ITGB1 – Integrin beta in Gallus gallus [P07228]

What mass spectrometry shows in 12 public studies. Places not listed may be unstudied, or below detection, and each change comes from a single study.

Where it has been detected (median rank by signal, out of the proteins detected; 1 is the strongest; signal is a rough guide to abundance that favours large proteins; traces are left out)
* embryonic fibroblasts | #83 of 2300 (1 study)
* bursa of Fabricius (Gallus gallus with Reticuloendotheliosis virus) | #280 of 5600 (1 study)
* chondrogenic micromass culture | #450 of 5900 (1 study)
* midbrain | #760 of 5800 (1 study)
* DT40 cells | #910 of 5100 (2 studies, 670 to 1100)
* blood plasma | #340 of 660 (1 study)
* brain | #1100 of 6300 (1 study)
* liver | #1400 of 5300 (1 study)

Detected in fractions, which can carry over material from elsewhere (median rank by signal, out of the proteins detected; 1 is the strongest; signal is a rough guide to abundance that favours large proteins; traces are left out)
* pectoralis major muscle, sarcoplasmic reticulum | #110 of 1700 (1 study)
* DT40 cells, chromatin | #820 of 4200 (1 study)

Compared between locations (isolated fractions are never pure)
* migrasomes (collagen) vs cell body, in Gallus gallus embryo cells: 4.2x higher (n=3)
* migrasomes (trypsin) vs cell body, in Gallus gallus embryo cells: 3.9x higher (n=2)

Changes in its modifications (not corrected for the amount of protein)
* Y788 phosphorylation (F1N8N7): 4 h incubation at 37.8 °C vs diapause, in chicken embryos (blastoderm): 1.4x lower (n=3)